# Arabidopsis thaliana At3g07460 Transmembrane protein

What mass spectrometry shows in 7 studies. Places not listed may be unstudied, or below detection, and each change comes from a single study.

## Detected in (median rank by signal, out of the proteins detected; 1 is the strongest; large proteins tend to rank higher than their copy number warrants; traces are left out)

  seedling; rank 2100 of 5400 (3 studies, 1500 to 2600)
  whole plant; rank 3600 of 6300 (3 studies, 2000 to 3700)

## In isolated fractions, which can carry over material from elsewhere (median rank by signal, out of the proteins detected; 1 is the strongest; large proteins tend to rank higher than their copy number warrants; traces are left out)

  hypocotyl, cytosol; rank 750 of 2900 (1 study)

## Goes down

  48 h white light vs 0 h (etiolated) — whole seedlings of Arabidopsis thaliana Col-0 grown 3 days in the dark — 1.6-fold (n=3)
  72 h white light vs 0 h (etiolated) — whole seedlings of Arabidopsis thaliana Col-0 grown 3 days in the dark — 1.7-fold (n=3)
  96 h white light vs 0 h (etiolated) — whole seedlings of Arabidopsis thaliana Col-0 grown 3 days in the dark — 1.9-fold (n=3)
  carbon starvation vs control with carbon, in atg5 knockout — Arabidopsis thaliana plants — 2.7-fold (n=4)
  nitrogen starvation vs control with nitrogen, in atg5 knockout — Arabidopsis thaliana plants — 1.9-fold (n=4)
  nitrogen starvation vs control with nitrogen, in atg7 knockout — Arabidopsis thaliana plants — 4.9-fold (n=4)